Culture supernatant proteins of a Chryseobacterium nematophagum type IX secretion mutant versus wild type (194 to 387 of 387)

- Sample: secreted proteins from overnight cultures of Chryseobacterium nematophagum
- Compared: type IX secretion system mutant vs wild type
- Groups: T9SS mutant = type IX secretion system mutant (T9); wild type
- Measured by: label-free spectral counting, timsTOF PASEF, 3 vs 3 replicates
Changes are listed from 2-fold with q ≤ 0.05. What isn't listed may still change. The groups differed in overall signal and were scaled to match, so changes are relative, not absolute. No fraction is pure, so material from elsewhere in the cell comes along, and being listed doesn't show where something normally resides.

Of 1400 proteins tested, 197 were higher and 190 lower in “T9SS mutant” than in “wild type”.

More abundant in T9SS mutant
murF (UDP-N-acetylmuramoyl-tripeptide--D-alanyl-D-alanine ligase): 5.3x, 3/3 agree; D1632_06455 (PorT family protein): 5.3x, 3/3 agree; D1632_13275 (Glycosylasparaginase): 5.3x, 3/3 agree; purC (Phosphoribosylaminoimidazole-succinocarboxamide synthase): 5.1x, 3/3 agree; D1631_02465 (Uncharacterized protein): 5.1x, 3/3 agree; rbfA (Ribosome-binding factor A): 5x, 3/3 agree; D1632_06535 (ATP-grasp domain-containing protein): 5x, 3/3 agree; D1632_01495 (TonB-dependent receptor): 4.9x, 3/3 agree; D1631_11120 (Fasciclin domain-containing protein): 4.7x, 3/3 agree; D1632_02170 (WG repeat-containing protein): 4.6x, 3/3 agree; D1631_07655 (Type VI secretion system needle protein Hcp): 4.6x, 3/3 agree; D1632_04485 (Endonuclease/exonuclease/phosphatase family protein): 4.5x, 3/3 agree; accD (Acetyl-coenzyme A carboxylase carboxyl transferase subunit beta): 4.5x, 3/3 agree; D1632_01045 (Serine--tRNA ligase): 4.4x, 3/3 agree; accC (Biotin carboxylase): 4.4x, 3/3 agree; D1632_09925 (Thioredoxin): 4.4x, 3/3 agree.
glyA (Serine hydroxymethyltransferase): 4.3x, 3/3 agree; tyrS (Tyrosine--tRNA ligase): 4.2x, 3/3 agree; D1632_15650 (TolC family protein): 4.2x, 3/3 agree; D1632_02555 (Hydroxymethylglutaryl-CoA lyase): 4.2x, 3/3 agree; D1632_00965 (Bifunctional aconitate hydratase 2/2-methylisocitrate dehydratase): 4.2x, 3/3 agree; D1632_06725 (PglZ domain-containing protein): 4x, 3/3 agree; pheT (Phenylalanine--tRNA ligase beta subunit): 4x, 3/3 agree; pyrH (Uridylate kinase): 3.8x, 3/3 agree; murC (UDP-N-acetylmuramate--L-alanine ligase): 3.8x, 3/3 agree; pyk (Pyruvate kinase): 3.8x, 3/3 agree; D1631_06780 (ribonucleoside-diphosphate reductase): 3.8x, 3/3 agree; purD (Phosphoribosylamine--glycine ligase): 3.7x, 3/3 agree; D1631_12930 (CoA transferase subunit B): 3.7x, 3/3 agree; D1632_17145 (YceI family protein): 3.7x, 3/3 agree; D1632_15805 (DUF255 domain-containing protein): 3.6x, 3/3 agree; typA (Large ribosomal subunit assembly factor BipA): 3.6x, 3/3 agree.
D1631_10210 (Enoyl-[acyl-carrier-protein] reductase): 3.6x, 3/3 agree; rplY (Large ribosomal subunit protein bL25): 3.5x, 3/3 agree; D1632_05115 (Type IX secretion system membrane protein PorP/SprF): 3.5x, 3/3 agree; D1632_10205 (Peptidase M28): 3.5x, 3/3 agree; lysA (Diaminopimelate decarboxylase): 3.4x, 3/3 agree; hppD (4-hydroxyphenylpyruvate dioxygenase): 3.4x, 3/3 agree; D1632_06435 (DUF4241 domain-containing protein): 3.4x, 3/3 agree; D1632_00045 (DUF1801 domain-containing protein): 3.4x, 3/3 agree; D1632_04635 (Class I SAM-dependent methyltransferase): 3.4x, 3/3 agree; D1631_06480 (Trigger factor): 3.4x, 3/3 agree; D1632_01880 (Uncharacterized protein): 3.4x, 3/3 agree; pgk (Phosphoglycerate kinase): 3.3x, 3/3 agree; D1632_07005 (Sulfatase): 3.3x, 3/3 agree; D1631_10595 (Outer membrane lipoprotein carrier protein LolA): 3.3x, 3/3 agree; D1631_13720 (Cold shock domain-containing protein): 3.2x, 3/3 agree; efp (Elongation factor P): 3.2x, 3/3 agree.
murE (UDP-N-acetylmuramoyl-L-alanyl-D-glutamate--2,6-diaminopimelate ligase): 3.1x, 3/3 agree; D1632_07540 (Glutamine--tRNA ligase): 3.1x, 3/3 agree; gltX (Glutamate--tRNA ligase): 3.1x, 3/3 agree; D1631_10315 (Sigma-54-dependent Fis family transcriptional regulator): 3x, 3/3 agree; D1632_17400 (Imidazolonepropionase): 3x, 3/3 agree; D1632_13960 (YceI family protein): 3x, 3/3 agree; D1632_11660 (Phospho-sugar mutase): 3x, 3/3 agree; hemL (Glutamate-1-semialdehyde 2,1-aminomutase): 3x, 3/3 agree; valS (Valine--tRNA ligase): 3x, 3/3 agree; pcaF (Beta-ketoadipyl-CoA thiolase): 3x, 3/3 agree; D1632_11995 (Thioredoxin family protein): 3x, 3/3 agree; D1632_03075 (Uncharacterized protein): 2.9x, 3/3 agree; D1632_02695 (GLPGLI family protein): 2.9x, 3/3 agree; D1631_01175 (Probable ATP-binding protein YbiT): 2.8x, 3/3 agree; D1631_13110 (Zinc ribbon domain protein): 2.8x, 3/3 agree; D1632_04395 (DUF1735 domain-containing protein): 2.8x, 3/3 agree.
D1631_10345 (RNA-binding protein): 2.8x, 3/3 agree; fumC (Fumarate hydratase class II): 2.8x, 3/3 agree; D1632_12670 (TonB-dependent receptor): 2.8x, 3/3 agree; D1632_04175 (Probable transcriptional regulatory protein D1632_04175): 2.8x, 3/3 agree; D1631_00805 (1,2-phenylacetyl-CoA epoxidase subunit B): 2.7x, 3/3 agree; D1632_08865 (VOC family protein): 2.7x, 3/3 agree; D1632_15090 (Uncharacterized protein): 2.7x, 3/3 agree; purH (Bifunctional purine biosynthesis protein PurH): 2.6x, 3/3 agree; D1631_07950 (MoxR family ATPase): 2.6x, 3/3 agree; D1632_14830 (Glycerophosphodiester phosphodiesterase): 2.5x, 3/3 agree; fabH (Beta-ketoacyl-[acyl-carrier-protein] synthase III): 2.5x, 3/3 agree; D1631_03710 (GatB/YqeY domain-containing protein): 2.5x, 3/3 agree; fabD (Malonyl CoA-acyl carrier protein transacylase): 2.5x, 3/3 agree; D1632_11585 (Aminotransferase class I/II-fold pyridoxal phosphate-dependent enzyme): 2.5x, 3/3 agree; fsa (Probable transaldolase): 2.4x, 3/3 agree; thrS (Threonine--tRNA ligase): 2.4x, 3/3 agree.
D1632_12990 (Uncharacterized protein): 2.4x, 3/3 agree; D1632_01385 (Nitrilase family protein): 2.4x, 3/3 agree; D1632_04580 (Enoyl-CoA hydratase): 2.4x, 3/3 agree; D1632_06215 (FAA hydrolase family protein): 2.4x, 3/3 agree; D1631_17150 (Ribosome-associated translation inhibitor RaiA): 2.3x, 3/3 agree; glpK (Glycerol kinase): 2.3x, 3/3 agree; D1632_12975 (Phosphoribosylformylglycinamidine synthase): 2.3x, 3/3 agree; D1632_13455 (Cyclohex-1-ene-1-carbonyl-CoA dehydrogenase): 2.3x, 3/3 agree; D1631_11605 (Electron transfer flavoprotein subunit beta): 2.3x, 3/3 agree; D1632_02470 (Fructose-bisphosphate aldolase): 2.3x, 3/3 agree; accA (Acetyl-coenzyme A carboxylase carboxyl transferase subunit alpha): 2.3x, 3/3 agree; D1632_15785 (S9 family peptidase): 2.3x, 3/3 agree; D1632_11045 (DUF4237 domain-containing protein): 2.2x, 3/3 agree; D1632_06280 (N-acetylmuramoyl-L-alanine amidase): 2.2x, 3/3 agree; D1632_15335 (Transketolase family protein): 2.2x, 3/3 agree; hemC (Porphobilinogen deaminase): 2.2x, 3/3 agree.
D1632_07325 (LysM peptidoglycan-binding domain-containing protein): 2.2x, 3/3 agree; D1631_07460 (Malate dehydrogenase): 2.1x, 3/3 agree; D1632_12950 (META domain-containing protein): 2x, 3/3 agree; D1632_12245 (Uncharacterized protein): 2x, 3/3 agree.

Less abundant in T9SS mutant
D1632_17435 (T9SS C-terminal target domain-containing protein): 15x, 3/3 agree; D1632_17690 (T9SS C-terminal target domain-containing protein): 15x, 3/3 agree; D1632_14910 (Uncharacterized protein): 15x, 3/3 agree; D1632_02840 (T9SS C-terminal target domain-containing protein): 14x, 3/3 agree; D1632_13200 (Uncharacterized protein): 13x, 3/3 agree; D1632_16580 (RHS repeat protein): 13x, 3/3 agree; D1632_04110 (Thiol-activated cytolysin): 12x, 3/3 agree; D1632_13195 (Lipoprotein): 12x, 3/3 agree; D1632_15975 (Fibrobacter succinogenes major paralogous domain-containing protein): 12x, 3/3 agree; D1631_06400 (Thiol-activated cytolysin): 12x, 3/3 agree; D1632_04245 (T9SS C-terminal target domain-containing protein): 11x, 3/3 agree; D1632_13800 (T9SS C-terminal target domain-containing protein): 11x, 3/3 agree; D1632_15285 (Uncharacterized protein): 11x, 3/3 agree; D1632_06060 (Thiol-activated cytolysin): 11x, 3/3 agree; D1632_18005 (T9SS C-terminal target domain-containing protein): 11x, 3/3 agree; D1632_14285 (DUF4377 domain-containing protein): 10x, 3/3 agree; D1632_03320 (Gliding motility-associated C-terminal domain-containing protein): 9.8x, 3/3 agree; D1632_06710 (Uncharacterized protein): 9.5x, 3/3 agree; D1632_06785 (T9SS C-terminal target domain-containing protein): 9.4x, 3/3 agree; D1632_15970 (Uncharacterized protein): 9x, 3/3 agree; D1632_17430 (T9SS C-terminal target domain-containing protein): 8.9x, 3/3 agree; D1632_13190 (Uncharacterized protein): 8.8x, 3/3 agree; D1632_18045 (Right-handed parallel beta-helix repeat-containing protein): 8.8x, 3/3 agree; D1632_10240 (Uncharacterized protein): 8.7x, 3/3 agree; D1632_14120 (RHS repeat protein): 8.7x, 3/3 agree.
D1632_04105 (Streptolysin O): 8.6x, 3/3 agree; D1632_10705 (Uncharacterized protein): 8.6x, 3/3 agree; D1632_05795 (TonB C-terminal domain-containing protein): 8.5x, 3/3 agree; D1632_14015 (Fibrobacter succinogenes major paralogous domain-containing protein): 8.5x, 3/3 agree; D1632_14900 (T9SS C-terminal target domain-containing protein): 8.5x, 3/3 agree; D1632_13405 (Gliding motility protein): 8.4x, 3/3 agree; D1632_15935 (Uncharacterized protein): 8.2x, 3/3 agree; D1632_02700 (MACPF domain-containing protein): 8.1x, 3/3 agree; D1632_09285 (DUF4377 domain-containing protein): 8.1x, 3/3 agree; D1632_14965 (Uncharacterized protein): 8x, 3/3 agree; D1632_07895 (Gingipain domain-containing protein): 7.9x, 3/3 agree; D1631_16285 (T9SS C-terminal target domain-containing protein): 7.8x, 3/3 agree; D1632_06130 (Fibrobacter succinogenes major paralogous domain-containing protein): 7.8x, 3/3 agree; D1632_14005 (Uncharacterized protein): 7.2x, 3/3 agree; D1631_00940 (Peptidase M23): 7.2x, 3/3 agree; gldJ (Gliding motility lipoprotein GldJ): 6.9x, 3/3 agree; D1632_13640 (DUF4377 domain-containing protein): 6.7x, 3/3 agree; D1632_12220 (Uncharacterized protein): 6.3x, 3/3 agree; D1632_04510 (Zinc metalloprotease): 6.2x, 3/3 agree; D1631_12660 (SusC/RagA family TonB-linked outer membrane protein): 6.2x, 3/3 agree; D1632_10155 (Dihydrolipoamide acetyltransferase component of pyruvate dehydrogenase complex): 6.2x, 3/3 agree; D1632_12735 (Uncharacterized protein): 6.1x, 3/3 agree; D1632_10710 (Teneurin-like YD-shell domain-containing protein): 6x, 3/3 agree; D1632_04240 (T9SS C-terminal target domain-containing protein): 5.9x, 3/3 agree; D1632_18020 (DUF4252 domain-containing protein): 5.9x, 3/3 agree.
D1632_16575 (RHS repeat-associated core domain-containing protein): 5.8x, 3/3 agree; D1632_06705 (Uncharacterized protein): 5.7x, 3/3 agree; infB (Translation initiation factor IF-2): 5.5x, 3/3 agree; D1631_02605 (Quinol:cytochrome C oxidoreductase): 5.4x, 3/3 agree; D1631_17795 (DUF177 domain-containing protein): 5.4x, 3/3 agree; D1632_12020 (Dihydrolipoyllysine-residue succinyltransferase component of 2-oxoglutarate dehydrogenase complex): 5.2x, 3/3 agree; D1632_17330 (DUF4377 domain-containing protein): 5x, 3/3 agree; D1632_15980 (Uncharacterized protein): 5x, 3/3 agree; D1632_04085 (1-phosphatidylinositol phosphodiesterase): 5x, 3/3 agree; D1632_01270 (DUF4835 family protein): 4.9x, 3/3 agree; D1632_01470 (Metalloprotease): 4.9x, 3/3 agree; D1632_15990 (Uncharacterized protein): 4.9x, 3/3 agree; D1632_04400 (Uncharacterized protein): 4.7x, 3/3 agree; D1632_16095 (Alpha-amylase): 4.6x, 3/3 agree; D1632_14990 (Fibrobacter succinogenes major paralogous domain-containing protein): 4.4x, 3/3 agree; D1631_06395 (Protein glutaminase domain-containing protein): 4.4x, 3/3 agree; D1632_02610 (DUF4919 domain-containing protein): 4.2x, 3/3 agree; D1632_03640 (Uncharacterized protein): 4.1x, 3/3 agree; D1632_17825 (Uncharacterized protein): 4.1x, 3/3 agree; D1632_15870 (CHAP domain-containing protein): 4.1x, 3/3 agree; D1632_12645 (RHS repeat-associated core domain-containing protein): 3.9x, 3/3 agree; D1632_15385 (T9SS C-terminal target domain-containing protein): 3.8x, 3/3 agree; D1632_15845 (T9SS C-terminal target domain-containing protein): 3.7x, 3/3 agree; D1632_15985 (Fibrobacter succinogenes major paralogous domain-containing protein): 3.5x, 3/3 agree; D1632_16935 (Polyisoprenoid-binding protein): 3.3x, 3/3 agree.
D1632_06880 (Fibrobacter succinogenes major paralogous domain-containing protein): 3.3x, 3/3 agree; D1632_10420 (DUF4468 domain-containing protein): 3.2x, 3/3 agree; sprA (Cell surface protein SprA): 3.1x, 3/3 agree; D1632_02290 (RHS repeat protein): 3.1x, 3/3 agree; D1632_03385 (Uncharacterized protein): 3x, 3/3 agree; D1632_05800 (Uncharacterized protein): 2.8x, 3/3 agree; D1631_01545 (Entericidin EcnAB): 2.8x, 3/3 agree; D1632_11965 (Dihydrolipoamide acetyltransferase component of pyruvate dehydrogenase complex): 2.6x, 3/3 agree; D1632_16730 (Peroxiredoxin): 2.6x, 3/3 agree; D1632_07470 (DUF255 domain-containing protein): 2.6x, 3/3 agree; rpoA (DNA-directed RNA polymerase subunit alpha): 2.5x, 3/3 agree; gldN (Gliding motility protein GldN): 2.5x, 3/3 agree; D1632_04340 (DUF4890 domain-containing protein): 2.4x, 3/3 agree; D1632_09665 (Alkyl hydroperoxide reductase): 2.3x, 3/3 agree; D1632_01950 (GLPGLI family protein): 2.2x, 3/3 agree; D1632_04710 (TlpA family protein disulfide reductase): 2.2x, 3/3 agree; D1632_01150 (PorT family protein): 2.1x, 3/3 agree; D1631_08170 (Type IX secretion system protein PorV domain-containing protein): 2.1x, 3/3 agree; D1632_08980 (PorT family protein): 2x, 3/3 agree.